Proteome of human PC3 prostate cancer cells after 48 h of compound T versus DMSO [1-374 of 1497]

PC3 is an androgen receptor-negative prostate cancer line derived from a bone metastasis. It is used here as a model of AR-independent disease in which FOXA1 and FOXA2 are studied as drivers of lineage-specific transcription. Cells were exposed for 48 h to a compound identified only as T, or to the DMSO vehicle, and whole-cell proteomes were compared.

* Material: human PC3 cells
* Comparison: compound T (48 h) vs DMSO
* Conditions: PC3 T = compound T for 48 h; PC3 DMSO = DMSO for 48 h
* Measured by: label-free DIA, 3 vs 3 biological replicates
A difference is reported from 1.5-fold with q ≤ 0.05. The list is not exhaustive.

Of 8324 proteins compared, 439 were higher and 1058 lower in “PC3 T” than in “PC3 DMSO”.

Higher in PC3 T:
Gene	Accession	Name	Fold	Consistent replicates
PTGS2	P35354	Prostaglandin G/H synthase 2	61-fold	3/3
GDF15	Q99988	Growth/differentiation factor 15	44-fold	3/3
S100P	P25815	Protein S100-P	19-fold	3/3
STIL	Q15468	SCL-interrupting locus protein	9.9-fold	2/2
PLIN2	Q99541	Perilipin-2	8.1-fold	3/3
ERN1	O75460	Serine/threonine-protein kinase/endoribonuclease IRE1	7-fold	3/3
MYZAP	P0CAP1	Myocardial zonula adherens protein	6.9-fold	3/3
RND3	P61587	Rho-related GTP-binding protein RhoE	5.7-fold	3/3
ADAMTS15	Q8TE58	A disintegrin and metalloproteinase with thrombospondin motifs 15	5.3-fold	3/3
PTX3	P26022	Pentraxin-related protein PTX3	5.3-fold	3/3
TRIB3	Q96RU7	Tribbles homolog 3	5.2-fold	3/3
ERRFI1	Q9UJM3	ERBB receptor feedback inhibitor 1	4.8-fold	3/3
SYT1	P21579	Synaptotagmin-1	4.7-fold	3/3
STC2	O76061	Stanniocalcin-2	4.7-fold	3/3
SDCBP2	Q9H190	Syntenin-2	4.6-fold	3/3
CCN1	O00622	CCN family member 1	4.4-fold	3/3
PLIN4	Q96Q06	Perilipin-4	4.3-fold	3/3
TPBG	Q13641	Trophoblast glycoprotein	3.8-fold	3/3
SEC61B	P60468	Protein transport protein Sec61 subunit beta	3.8-fold	3/3
SLC7A11	Q9UPY5	Cystine/glutamate transporter	3.8-fold	3/3
TSPYL2	Q9H2G4	Testis-specific Y-encoded-like protein 2	3.7-fold	3/3
MYLK	Q15746	Myosin light chain kinase, smooth muscle	3.7-fold	3/3
NDRG1	Q92597	Protein NDRG1	3.6-fold	3/3
SESN2	P58004	Sestrin-2	3.5-fold	3/3
SEMA3A	Q14563	Semaphorin-3A	3.3-fold	3/3
FGFBP1	Q14512	Fibroblast growth factor-binding protein 1	3-fold	3/3
LARP6	Q9BRS8	La-related protein 6	3-fold	3/3
EDIL3	O43854	EGF-like repeat and discoidin I-like domain-containing protein 3	3-fold	3/3
GK	P32189	Glycerol kinase	2.9-fold	3/3
RDH10	Q8IZV5	Retinol dehydrogenase 10	2.9-fold	3/3
IGFBP6	P24592	Insulin-like growth factor-binding protein 6	2.8-fold	3/3
TCP11L2	Q8N4U5	T-complex protein 11-like protein 2	2.8-fold	3/3
SEMA3C	Q99985	Semaphorin-3C	2.8-fold	3/3
LCN2	P80188	Neutrophil gelatinase-associated lipocalin	2.8-fold	3/3
ADAMTS1	Q9UHI8	A disintegrin and metalloproteinase with thrombospondin motifs 1	2.7-fold	3/3
TMCO1	Q9UM00	Calcium load-activated calcium channel	2.7-fold	3/3
ARG2	P78540	Arginase-2, mitochondrial	2.7-fold	3/3
GPCPD1	Q9NPB8	Glycerophosphocholine phosphodiesterase GPCPD1	2.6-fold	3/3
ABCG1	P45844	ATP-binding cassette sub-family G member 1	2.6-fold	3/3
AMIGO2	Q86SJ2	Amphoterin-induced protein 2	2.6-fold	3/3
PCK2	Q16822	Phosphoenolpyruvate carboxykinase [GTP], mitochondrial	2.6-fold	3/3
SLC20A1	Q8WUM9	Sodium-dependent phosphate transporter 1	2.5-fold	3/3
PRELID3A	Q96N28	PRELI domain containing protein 3A	2.5-fold	3/3
SERPINB8	P50452	Serpin B8	2.5-fold	3/3
MACROD2	A1Z1Q3	ADP-ribose glycohydrolase MACROD2	2.5-fold	3/3
RNF223	E7ERA6	RING finger protein 223	2.5-fold	3/3
FABP4	P15090	Fatty acid-binding protein, adipocyte	2.5-fold	3/3
OCLN	Q16625	Occludin	2.5-fold	3/3
IGFBP3	P17936	Insulin-like growth factor-binding protein 3	2.5-fold	3/3
IFRD1	O00458	Interferon-related developmental regulator 1	2.4-fold	3/3
IFI16	Q16666	Gamma-interferon-inducible protein 16	2.4-fold	3/3
MDK	P21741	Midkine	2.4-fold	3/3
NIBAN1	Q9BZQ8	Protein Niban 1	2.4-fold	3/3
FAR2	Q96K12	Fatty acyl-CoA reductase 2	2.4-fold	3/3
ACE	P12821	Angiotensin-converting enzyme	2.4-fold	2/2
MPLKIP	Q8TAP9	M-phase-specific PLK1-interacting protein	2.4-fold	3/3
AKR1C2	P52895	Aldo-keto reductase family 1 member C2	2.4-fold	3/3
ARHGEF2	Q92974	Rho guanine nucleotide exchange factor 2	2.4-fold	3/3
LIPE	Q05469	Hormone-sensitive lipase	2.4-fold	3/3
GAREM1	Q9H706	GRB2-associated and regulator of MAPK protein 1	2.4-fold	3/3
IRF6	O14896	Interferon regulatory factor 6	2.4-fold	3/3
DUSP5	Q16690	Dual specificity protein phosphatase 5	2.4-fold	3/3
MMP14	P50281	Matrix metalloproteinase-14	2.4-fold	3/3
RAB4B	P61018	Ras-related protein Rab-4B	2.3-fold	3/3
NFE2L1	Q14494	Endoplasmic reticulum membrane sensor NFE2L1	2.3-fold	3/3
FYN	P06241	Tyrosine-protein kinase Fyn	2.3-fold	3/3
NTN4	Q9HB63	Netrin-4	2.3-fold	3/3
HERPUD1	Q15011	Homocysteine-responsive endoplasmic reticulum-resident ubiquitin-like domain member 1 protein	2.3-fold	3/3
CSGALNACT2	Q8N6G5	Chondroitin sulfate N-acetylgalactosaminyltransferase 2	2.3-fold	3/3
CHCHD2	Q9Y6H1	Coiled-coil-helix-coiled-coil-helix domain-containing protein 2	2.3-fold	3/3
CXCL1	P09341	Growth-regulated alpha protein	2.3-fold	2/2
ZNF44	P15621	Zinc finger protein 44	2.3-fold	3/3
ASNS	P08243	Asparagine synthetase [glutamine-hydrolyzing]	2.3-fold	3/3
H1-10	Q92522	Histone H1.10	2.3-fold	3/3
TCAIM	Q8N3R3	T-cell activation inhibitor, mitochondrial	2.3-fold	2/2
ESAM	Q96AP7	Endothelial cell-selective adhesion molecule	2.3-fold	3/3
AREG	P15514	Amphiregulin	2.2-fold	3/3
SQSTM1	Q13501	Sequestosome-1	2.2-fold	3/3
SLITRK6	Q9H5Y7	SLIT and NTRK-like protein 6	2.2-fold	3/3
AIFM2	Q9BRQ8	Ferroptosis suppressor protein 1	2.2-fold	3/3
COQ10B	Q9H8M1	Coenzyme Q-binding protein COQ10 homolog B, mitochondrial	2.2-fold	3/3
UPP1	Q16831	Uridine phosphorylase 1	2.2-fold	3/3
HSPA5	P11021	Endoplasmic reticulum chaperone BiP	2.2-fold	3/3
GALNT12	Q8IXK2	Polypeptide N-acetylgalactosaminyltransferase 12	2.2-fold	3/3
SLC3A2	P08195	Amino acid transporter heavy chain SLC3A2	2.2-fold	3/3
RHOB	P62745	Rho-related GTP-binding protein RhoB	2.2-fold	3/3
SMIM12	Q96EX1	Small integral membrane protein 12	2.2-fold	3/3
PNPLA2	Q96AD5	Patatin-like phospholipase domain-containing protein 2	2.2-fold	3/3
GTPBP2	Q9BX10	GTP-binding protein 2	2.2-fold	3/3
TGIF1	Q15583	Homeobox protein TGIF1	2.2-fold	3/3
SPINT2	O43291	Kunitz-type protease inhibitor 2	2.2-fold	3/3
FKBP7	Q9Y680	Peptidyl-prolyl cis-trans isomerase FKBP7	2.2-fold	3/3
ATXN1	P54253	Ataxin-1	2.1-fold	3/3
CCNYL1	Q8N7R7	Cyclin-Y-like protein 1	2.1-fold	3/3
TMED2	Q15363	Transmembrane emp24 domain-containing protein 2	2.1-fold	3/3
HMGCR	P04035	3-hydroxy-3-methylglutaryl-coenzyme A reductase	2.1-fold	3/3
CEBPB	P17676	CCAAT/enhancer-binding protein beta	2.1-fold	3/3
HAGHL	Q6PII5	Hydroxyacylglutathione hydrolase-like protein	2.1-fold	2/2
SEC22A	Q96IW7	Vesicle-trafficking protein SEC22a	2.1-fold	3/3
GOLT1B	Q9Y3E0	Vesicle transport protein GOT1B	2.1-fold	3/3
SERPINE2	P07093	Glia-derived nexin	2.1-fold	3/3
GADD45A	P24522	Growth arrest and DNA damage-inducible protein GADD45 alpha	2.1-fold	3/3
TNC	P24821	Tenascin	2.1-fold	3/3
NNMT	P40261	Nicotinamide N-methyltransferase	2.1-fold	3/3
FST	P19883	Follistatin	2.1-fold	3/3
TMEM35B	Q8NCS4	Transmembrane protein 35B	2.1-fold	3/3
SLC7A1	P30825	High affinity cationic amino acid transporter 1	2-fold	3/3
HMGCL	P35914	Hydroxymethylglutaryl-CoA lyase, mitochondrial	2-fold	3/3
C6orf89	Q6UWU4	Bombesin receptor-activated protein C6orf89	2-fold	3/3
TICAM2	Q86XR7	TIR domain-containing adapter molecule 2	2-fold	3/3
SPRY2	O43597	Protein sprouty homolog 2	2-fold	3/3
FBXL20	Q96IG2	F-box/LRR-repeat protein 20	2-fold	3/3
TM9SF3	Q9HD45	Transmembrane 9 superfamily member 3	2-fold	3/3
CPE	P16870	Carboxypeptidase E	2-fold	3/3
SORBS1	Q9BX66	Sorbin and SH3 domain-containing protein 1	2-fold	3/3
JMY	Q8N9B5	Junction-mediating and -regulatory protein	2-fold	3/3
ZNF773	Q6PK81	Zinc finger protein 773	2-fold	3/3
FGF2	P09038	Fibroblast growth factor 2	2-fold	3/3
HIVEP2	P31629	Transcription factor HIVEP2	2-fold	3/3
DAPP1	Q9UN19	Dual adapter for phosphotyrosine and 3-phosphotyrosine and 3-phosphoinositide	2-fold	3/3
RAPH1	Q70E73	Ras-associated and pleckstrin homology domains-containing protein 1	2-fold	3/3
LAMC2	Q13753	Laminin subunit gamma-2	2-fold	3/3
ALG2	Q9H553	Alpha-1,3/1,6-mannosyltransferase ALG2	2-fold	3/3
MERTK	Q12866	Tyrosine-protein kinase Mer	2-fold	3/3
SOS2	Q07890	Son of sevenless homolog 2	2-fold	3/3
TM9SF4	Q92544	Transmembrane 9 superfamily member 4	2-fold	3/3
SLC67A1	Q96BI1	Solute carrier family 67 member A1	2-fold	3/3
DOLPP1	Q86YN1	Dolichyldiphosphatase 1	2-fold	3/3
KMO	O15229	Kynurenine 3-monooxygenase	1.9-fold	3/3
DGKA	P23743	Diacylglycerol kinase alpha	1.9-fold	3/3
GALNT3	Q14435	Polypeptide N-acetylgalactosaminyltransferase 3	1.9-fold	3/3
HSPE1	P61604	10 kDa heat shock protein, mitochondrial	1.9-fold	3/3
BCL2L11	O43521	Bcl-2-like protein 11	1.9-fold	3/3
EML2	O95834	Echinoderm microtubule-associated protein-like 2	1.9-fold	3/3
PBXIP1	Q96AQ6	Pre-B-cell leukemia transcription factor-interacting protein 1	1.9-fold	3/3
NAMPT	P43490	Nicotinamide phosphoribosyltransferase	1.9-fold	3/3
PTTG1IP	P53801	Pituitary tumor-transforming gene 1 protein-interacting protein	1.9-fold	3/3
CLDN7	O95471	Claudin-7	1.9-fold	3/3
H6PD	O95479	GDH/6PGL endoplasmic bifunctional protein	1.9-fold	3/3
CARS1	P49589	Cysteine--tRNA ligase, cytoplasmic	1.9-fold	3/3
ACSL3	O95573	Fatty acid CoA ligase Acsl3	1.9-fold	3/3
DHRS3	O75911	Short-chain dehydrogenase/reductase 3	1.9-fold	3/3
TMEM92	Q6UXU6	Transmembrane protein 92	1.9-fold	3/3

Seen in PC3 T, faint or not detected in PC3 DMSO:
Symbol	Accession	Name	Replicates detected
ZFP36	P26651	mRNA decay activator protein ZFP36	3/3
SHH	Q15465	Sonic hedgehog protein	3/3
IL1RL1	Q01638	Interleukin-1 receptor-like 1	3/3
BHLHA15	Q7RTS1	Class A basic helix-loop-helix protein 15	3/3
VEGFA	P15692	Vascular endothelial growth factor A, long form	3/3
FA2H	Q7L5A8	Fatty acid 2-hydroxylase	3/3
DNAJB9	Q9UBS3	DnaJ homolog subfamily B member 9	3/3
ATF3	P18847	Cyclic AMP-dependent transcription factor ATF-3	3/3
IRS2	Q9Y4H2	Insulin receptor substrate 2	3/3
PPP1R15A	O75807	Protein phosphatase 1 regulatory subunit 15A	3/3
SLC6A9	P48067	Sodium- and chloride-dependent glycine transporter 1	3/3
SAT1	P21673	Diamine acetyltransferase 1	3/3
SRPX2	O60687	Sushi repeat-containing protein SRPX2	3/3
CCDC80	Q76M96	Coiled-coil domain-containing protein 80	3/3
SLPI	P03973	Antileukoproteinase	3/3

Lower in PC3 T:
Gene	Accession	Description	Fold	Consistent replicates
UBE2S	Q16763	Ubiquitin-conjugating enzyme E2 S	15-fold	3/3
ASF1B	Q9NVP2	Histone chaperone ASF1B	15-fold	3/3
RRM2	P31350	Ribonucleoside-diphosphate reductase subunit M2	14-fold	3/3
UBE2C	O00762	Ubiquitin-conjugating enzyme E2 C	13-fold	3/3
ZWINT	O95229	Outer kinetochore KNL1 complex subunit ZWINT	12-fold	3/3
MAGED1	Q9Y5V3	Melanoma-associated antigen D1	11-fold	3/3
FANCD2	Q9BXW9	Fanconi anemia group D2 protein	11-fold	3/3
FADS2	O95864	Acyl-CoA 6-desaturase	11-fold	3/3
NCAPD3	P42695	Condensin-2 complex subunit D3	11-fold	3/3
SKP2	Q13309	S-phase kinase-associated protein 2	10-fold	3/3
TYMS	P04818	Thymidylate synthase	10-fold	3/3
RHBDD2	Q6NTF9	Rhomboid domain-containing protein 2	10-fold	2/2
FANCI	Q9NVI1	Fanconi anemia group I protein	9.7-fold	3/3
CKS1B	P61024	Cyclin-dependent kinases regulatory subunit 1	8.2-fold	3/3
RBL1	P28749	Retinoblastoma-like protein 1	7.5-fold	2/2
AXL	P30530	Tyrosine-protein kinase receptor UFO	7.2-fold	3/3
SDC1	P18827	Syndecan-1	7.1-fold	3/3
TMEM161A	Q9NX61	Transmembrane protein 161A	7.1-fold	3/3
MIS18BP1	Q6P0N0	Mis18-binding protein 1	7-fold	3/3
MRFAP1	Q9Y605	MORF4 family-associated protein 1	6.9-fold	3/3
FDFT1	P37268	Squalene synthase	6.9-fold	2/2
HOXB13	Q92826	Homeobox protein Hox-B13	6.9-fold	3/3
IFI44	Q8TCB0	Interferon-induced protein 44	6.8-fold	3/3
ZNF503	Q96F45	Zinc finger protein 503	6.7-fold	3/3
ORC6	Q9Y5N6	Origin recognition complex subunit 6	6.7-fold	2/2
KEAP1	Q14145	Kelch-like ECH-associated protein 1	6.5-fold	3/3
PNMA1	Q8ND90	Paraneoplastic antigen Ma1	6.4-fold	2/2
TIMELESS	Q9UNS1	Protein timeless homolog	6.2-fold	3/3
ATAD2	Q6PL18	ATPase family AAA domain-containing protein 2	6.2-fold	3/3
BRAT1	Q6PJG6	Integrator complex assembly factor BRAT1	6.2-fold	3/3
SOX9	P48436	Transcription factor SOX-9	6.1-fold	3/3
PLK1	P53350	Serine/threonine-protein kinase PLK1	5.9-fold	3/3
UNG	P13051	Uracil-DNA glycosylase	5.7-fold	3/3
MIS18A	Q9NYP9	Protein Mis18-alpha	5.6-fold	3/3
OIP5	O43482	Protein Mis18-beta	5.6-fold	2/2
ANK2	Q01484	Ankyrin-2	5.5-fold	2/2
RAD54B	Q9Y620	DNA repair and recombination protein RAD54B	5.5-fold	3/3
UBL5	Q9BZL1	Ubiquitin-like protein 5	5.5-fold	3/3
TLE5	Q08117	TLE family member 5	5.4-fold	3/3
SLC35E1	Q96K37	Solute carrier family 35 member E1	5.4-fold	3/3
AURKB	Q96GD4	Aurora kinase B	5.4-fold	3/3
KIF22	Q14807	Kinesin-like protein KIF22	5.3-fold	3/3
TROAP	Q12815	Tastin	5.3-fold	3/3
FIGNL1	Q6PIW4	Fidgetin-like protein 1	5.2-fold	3/3
ZNF428	Q96B54	Zinc finger protein 428	5.1-fold	3/3
INCENP	Q9NQS7	Inner centromere protein	5.1-fold	3/3
CASP2	P42575	Caspase-2	5.1-fold	3/3
AURKA	O14965	Aurora kinase A	5-fold	3/3
TOR3A	Q9H497	Torsin-3A	4.9-fold	2/2
RTEL1	Q9NZ71	Regulator of telomere elongation helicase 1	4.9-fold	3/3
SNX17	Q15036	Sorting nexin-17	4.9-fold	3/3
SSNA1	O43805	Microtubule nucleation factor SSNA1	4.9-fold	3/3
CDC45	O75419	Cell division control protein 45 homolog	4.8-fold	3/3
WDR76	Q9H967	WD repeat-containing protein 76	4.8-fold	3/3
ETNK1	Q9HBU6	Ethanolamine kinase 1	4.7-fold	3/3
UHRF1	Q96T88	E3 ubiquitin-protein ligase UHRF1	4.7-fold	3/3
EIF4EBP2	Q13542	Eukaryotic translation initiation factor 4E-binding protein 2	4.6-fold	3/3
CDK1	P06493	Cyclin-dependent kinase 1	4.5-fold	3/3
ARMC5	Q96C12	Armadillo repeat-containing protein 5	4.5-fold	2/2
CDK5RAP1	Q96SZ6	Mitochondrial tRNA methylthiotransferase CDK5RAP1	4.5-fold	2/2
HAS3	O00219	Hyaluronan synthase 3	4.4-fold	3/3
TPX2	Q9ULW0	Targeting protein for Xklp2	4.4-fold	3/3
PPP2R1B	P30154	Serine/threonine-protein phosphatase 2A 65 kDa regulatory subunit A beta isoform	4.4-fold	3/3
FAT1	Q14517	Protocadherin Fat 1	4.4-fold	2/2
FPGS	Q05932	Folylpolyglutamate synthase, mitochondrial	4.4-fold	3/3
TCAF1	Q9Y4C2	TRPM8 channel-associated factor 1	4.4-fold	3/3
TRIM26	Q12899	Tripartite motif-containing protein 26	4.3-fold	3/3
ZCCHC2	Q9C0B9	Zinc finger CCHC domain-containing protein 2	4.3-fold	3/3
NRIP1	P48552	Nuclear receptor-interacting protein 1	4.3-fold	2/2
POLE	Q07864	DNA polymerase epsilon catalytic subunit A	4.3-fold	3/3
ECT2	Q9H8V3	Protein ECT2	4.2-fold	3/3
COL6A2	P12110	Collagen alpha-2(VI) chain	4.2-fold	3/3
RNF181	Q9P0P0	E3 ubiquitin-protein ligase RNF181	4.2-fold	3/3
NCAPG2	Q86XI2	Condensin-2 complex subunit G2	4.2-fold	3/3
NCAPH2	Q6IBW4	Condensin-2 complex subunit H2	4.2-fold	3/3
CDCA8	Q53HL2	Borealin	4.2-fold	2/2
KNSTRN	Q9Y448	Small kinetochore-associated protein	4.2-fold	3/3
ANLN	Q9NQW6	Anillin	4.1-fold	3/3
SPDL1	Q96EA4	Protein Spindly	4.1-fold	3/3
TTK	P33981	Dual specificity protein kinase TTK	4.1-fold	3/3
LPCAT3	Q6P1A2	Lysophospholipid acyltransferase 5	4.1-fold	3/3
MLPH	Q9BV36	Melanophilin	4.1-fold	3/3
COX16	Q9P0S2	Cytochrome c oxidase assembly protein COX16 homolog, mitochondrial	4.1-fold	3/3
TCTN3	Q6NUS6	Tectonic-3	4-fold	3/3
SERF2	P84101	Small EDRK-rich factor 2	3.9-fold	3/3
NUSAP1	Q9BXS6	Nucleolar and spindle-associated protein 1	3.9-fold	3/3
HOXA13	P31271	Homeobox protein Hox-A13	3.9-fold	3/3
POLE2	P56282	DNA polymerase epsilon subunit 2	3.9-fold	3/3
SDF4	Q9BRK5	45 kDa calcium-binding protein	3.9-fold	3/3
CCNB1	P14635	G2/mitotic-specific cyclin-B1	3.9-fold	3/3
PRR11	Q96HE9	Proline-rich protein 11	3.9-fold	3/3
CLDN11	O75508	Claudin-11	3.9-fold	3/3
ATXN7L3B	Q96GX2	Ataxin-7-like protein 3B	3.9-fold	3/3
USP33	Q8TEY7	Ubiquitin carboxyl-terminal hydrolase 33	3.9-fold	3/3
COQ8B	Q96D53	Atypical kinase COQ8B, mitochondrial	3.9-fold	3/3
ATP6AP1	Q15904	V-type proton ATPase subunit S1	3.8-fold	3/3
KIFC1	Q9BW19	Kinesin-like protein KIFC1	3.8-fold	3/3
HMGCS1	Q01581	Hydroxymethylglutaryl-CoA synthase, cytoplasmic	3.8-fold	3/3
ZNHIT6	Q9NWK9	Box C/D snoRNA protein 1	3.8-fold	3/3
MLLT11	Q13015	Protein AF1q	3.8-fold	2/2
SHCBP1	Q8NEM2	SHC SH2 domain-binding protein 1	3.7-fold	3/3
CCDC138	Q96M89	Coiled-coil domain-containing protein 138	3.7-fold	2/2
CCNB2	O95067	G2/mitotic-specific cyclin-B2	3.7-fold	3/3
PKP1	Q13835	Plakophilin-1	3.7-fold	3/3
RAD18	Q9NS91	E3 ubiquitin-protein ligase RAD18	3.7-fold	3/3
PRADC1	Q9BSG0	Protease-associated domain-containing protein 1	3.7-fold	3/3
POMP	Q9Y244	Proteasome maturation protein	3.7-fold	3/3
TMEM98	Q9Y2Y6	Transmembrane protein 98	3.6-fold	2/2
ARMCX5	Q6P1M9	Armadillo repeat-containing X-linked protein 5	3.6-fold	3/3
GTSE1	Q9NYZ3	G2 and S phase-expressed protein 1	3.6-fold	3/3
ANKRD40	Q6AI12	Ankyrin repeat domain-containing protein 40	3.6-fold	3/3
DNMT1	P26358	DNA (cytosine-5)-methyltransferase 1	3.6-fold	3/3
WWTR1	Q9GZV5	WW domain-containing transcription regulator protein 1	3.6-fold	3/3
TXNIP	Q9H3M7	Thioredoxin-interacting protein	3.6-fold	2/2
TK1	P04183	Thymidine kinase, cytosolic	3.6-fold	3/3
PIAS4	Q8N2W9	E3 SUMO-protein ligase PIAS4	3.6-fold	2/2
ANKRD52	Q8NB46	Serine/threonine-protein phosphatase 6 regulatory ankyrin repeat subunit C	3.5-fold	3/3
GLRX	P35754	Glutaredoxin-1	3.5-fold	3/3
HK2	P52789	Hexokinase-2	3.5-fold	3/3
XRCC3	O43542	DNA repair protein XRCC3	3.5-fold	2/2
CHAF1A	Q13111	Chromatin assembly factor 1 subunit A	3.5-fold	3/3
SYDE1	Q6ZW31	Rho GTPase-activating protein SYDE1	3.5-fold	3/3
PLAT	P00750	Tissue-type plasminogen activator	3.5-fold	3/3
RNF4	P78317	E3 ubiquitin-protein ligase RNF4	3.4-fold	2/2
BRCA1	P38398	Breast cancer type 1 susceptibility protein	3.4-fold	3/3
NR2F1	P10589	COUP transcription factor 1	3.4-fold	3/3
ZNF708	P17019	Zinc finger protein 708	3.4-fold	2/2
AAMP	Q13685	Angio-associated migratory cell protein	3.4-fold	3/3
TTC3	P53804	E3 ubiquitin-protein ligase TTC3	3.4-fold	3/3
TYW1	Q9NV66	S-adenosyl-L-methionine-dependent tRNA 4-demethylwyosine synthase TYW1	3.4-fold	3/3
RMI2	Q96E14	RecQ-mediated genome instability protein 2	3.3-fold	3/3
PARP4	Q9UKK3	Protein mono-ADP-ribosyltransferase PARP4	3.3-fold	3/3
KPNA2	P52292	Importin subunit alpha-1	3.3-fold	3/3
APOBEC3F	Q8IUX4	DNA dC->dU-editing enzyme APOBEC-3F	3.3-fold	3/3
MAD2L2	Q9UI95	Mitotic spindle assembly checkpoint protein MAD2B	3.3-fold	3/3
ROBO1	Q9Y6N7	Roundabout homolog 1	3.3-fold	2/2
STEAP1	Q9UHE8	STEAP1 protein	3.3-fold	2/2
CEP95	Q96GE4	Centrosomal protein of 95 kDa	3.3-fold	2/2
IRF2BP2	Q7Z5L9	Interferon regulatory factor 2-binding protein 2	3.3-fold	3/3
SKA3	Q8IX90	Spindle and kinetochore-associated protein 3	3.3-fold	3/3
DUT	P33316	Deoxyuridine 5'-triphosphate nucleotidohydrolase, mitochondrial	3.3-fold	3/3
IPO8	O15397	Importin-8	3.3-fold	3/3
SKA1	Q96BD8	SKA complex subunit 1	3.3-fold	3/3

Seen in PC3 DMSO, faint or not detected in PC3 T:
Gene name	Accession	Protein	Replicates detected
FITM2	Q8N6M3	Acyl-coenzyme A diphosphatase FITM2	3/3
DIAPH3	Q9NSV4	Protein diaphanous homolog 3	3/3
CHEK1	O14757	Serine/threonine-protein kinase Chk1	3/3
NARF	Q9UHQ1	Nuclear prelamin A recognition factor	3/3
UBE2T	Q9NPD8	Ubiquitin-conjugating enzyme E2 T	3/3
PCLAF	Q15004	PCNA-associated factor	3/3
CLSPN	Q9HAW4	Claspin	3/3
GMNN	O75496	Geminin	3/3
BIRC5	O15392	Baculoviral IAP repeat-containing protein 5	3/3
MPP2	Q14168	MAGUK p55 subfamily member 2	3/3
KIF20A	O95235	Kinesin-like protein KIF20A	3/3
SCD	O00767	Stearoyl-CoA desaturase	3/3
SAPCD2	Q86UD0	Suppressor APC domain-containing protein 2	3/3
KIF18B	Q86Y91	Kinesin-like protein KIF18B	3/3
CCNA2	P20248	Cyclin-A2	3/3
FANCA	O15360	Fanconi anemia group A protein	3/3
TMEM161B	Q8NDZ6	Transmembrane protein 161B	3/3
CCND1	P24385	G1/S-specific cyclin-D1	3/3
AMMECR1L	Q6DCA0	AMMECR1-like protein	3/3
IL1B	P01584	Interleukin-1 beta	3/3
MCM9	Q9NXL9	DNA helicase MCM9	3/3
ZNF496	Q96IT1	Zinc finger protein 496	3/3
PRAME	P78395	Melanoma antigen preferentially expressed in tumors	3/3
P3H4	Q92791	Endoplasmic reticulum protein SC65	3/3
FAM111B	Q6SJ93	Serine protease FAM111B	3/3
BRIP1	Q9BX63	Fanconi anemia group J protein	3/3
SPA17	Q15506	Sperm surface protein Sp17	3/3
ARHGAP11A	Q6P4F7	Rho GTPase-activating protein 11A	3/3
MELK	Q14680	Maternal embryonic leucine zipper kinase	3/3
KDM5C	P41229	Lysine-specific demethylase 5C	3/3
HJURP	Q8NCD3	Holliday junction recognition protein	3/3
SUV39H1	O43463	Histone-lysine N-methyltransferase SUV39H1	3/3
EXO1	Q9UQ84	Exonuclease 1	3/3
IP6K2	Q9UHH9	Inositol hexakisphosphate kinase 2	3/3
COA5	Q86WW8	Cytochrome c oxidase assembly factor 5	3/3
ANTKMT	Q9BQD7	Adenine nucleotide translocase lysine N-methyltransferase	3/3
EEF2K	O00418	Eukaryotic elongation factor 2 kinase	3/3
DTL	Q9NZJ0	Denticleless protein homolog	3/3
CDC25B	P30305	M-phase inducer phosphatase 2	3/3
RUNDC1	Q96C34	RUN domain-containing protein 1	3/3
CDCA4	Q9BXL8	Cell division cycle-associated protein 4	3/3
CTNNBIP1	Q9NSA3	Beta-catenin-interacting protein 1	3/3
PHLDA2	Q53GA4	Pleckstrin homology-like domain family A member 2	3/3
RSAD1	Q9HA92	Radical S-adenosyl methionine domain-containing protein 1, mitochondrial	3/3
AOX1	Q06278	Aldehyde oxidase	3/3
IL27RA	Q6UWB1	Interleukin-27 receptor subunit alpha	3/3
INHBB	P09529	Inhibin beta B chain	3/3
ASPM	Q8IZT6	Abnormal spindle-like microcephaly-associated protein	3/3
TNS4	Q8IZW8	Tensin-4	3/3
SGMS1	Q86VZ5	Phosphatidylcholine:ceramide cholinephosphotransferase 1	3/3
FEM1B	Q9UK73	Protein fem-1 homolog B	3/3
SLC35F5	Q8WV83	Solute carrier family 35 member F5	3/3
USP1	O94782	Ubiquitin carboxyl-terminal hydrolase 1	3/3
SGO2	Q562F6	Shugoshin 2	3/3
CRAT	P43155	Carnitine O-acetyltransferase	3/3
SIVA1	O15304	Apoptosis regulatory protein Siva	3/3
SPPL3	Q8TCT6	Signal peptide peptidase-like 3	3/3
SLC25A39	Q9BZJ4	Mitochondrial glutathione transporter SLC25A39	3/3
KAT14	Q9H8E8	Cysteine-rich protein 2-binding protein	3/3
PLEKHH3	Q7Z736	Pleckstrin homology domain-containing family H member 3	3/3
IFFO2	Q5TF58	Intermediate filament family orphan 2	3/3
FAM199X	Q6PEV8	Protein FAM199X	3/3
AEBP2	Q6ZN18	Zinc finger protein AEBP2	3/3
TRHDE	Q9UKU6	Thyrotropin-releasing hormone-degrading ectoenzyme	3/3
CHURC1	Q8WUH1	Protein Churchill	3/3
HTRA1	Q92743	Serine protease HTRA1	3/3
ID1	P41134	DNA-binding protein inhibitor ID-1	3/3
RTKN2	Q8IZC4	Rhotekin-2	3/3
CUEDC2	Q9H467	CUE domain-containing protein 2	3/3
DNA2	P51530	DNA replication ATP-dependent helicase/nuclease DNA2	3/3
PHF19	Q5T6S3	PHD finger protein 19	3/3
ZNF724	A8MTY0	Zinc finger protein 724	3/3
PRICKLE1	Q96MT3	Prickle-like protein 1	3/3

Replication and mitotic proteins fall sharply, including RRM2, TYMS, SKP2, ZWINT, UBE2C and the Fanconi proteins FANCD2 and FANCI, and BIRC5, CHEK1 and PCLAF were not detected after treatment. Markers of the integrated stress and unfolded-protein responses are induced, among them ATF3, TRIB3, SESN2, DNAJB9, PPP1R15A and SLC7A11, with very large rises in PTGS2 and GDF15. The prostate lineage transcription factor HOXB13 is also lower.